Betaine-homocysteine S-methyltransferase (Bhmt), Drosophila melanogaster

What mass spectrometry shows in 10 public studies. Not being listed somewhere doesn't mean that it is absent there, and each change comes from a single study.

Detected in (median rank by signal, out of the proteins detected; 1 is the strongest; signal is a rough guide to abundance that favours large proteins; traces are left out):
prepupa — no. 620 of 6900 (1 study)
larva — no. 1000 of 5100 (2 studies, 720 to 1300)
midgut — no. 710 of 1900 (2 studies, 590 to 830)
testis — no. 1300 of 5700 (1 study)
whole body — no. 1400 of 4900 (2 studies)
S2R+ cells — no. 1600 of 4200 (1 study)
head — no. 2000 of 5100 (2 studies, 1900 to 2000)

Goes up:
POLγ exonuclease-deficient mtDNA mutator vs tamas wild-type control, in fat body of third instar Drosophila melanogaster larvae: 2.9x (n=4)
P. entomophila infection (16 h) vs uninfected, in dissected guts of adult male Drosophila melanogaster: 1.6x (n=5)
P. entomophila infection (16 h) vs uninfected, in dissected guts of adult female Drosophila melanogaster: 2.3x (n=5)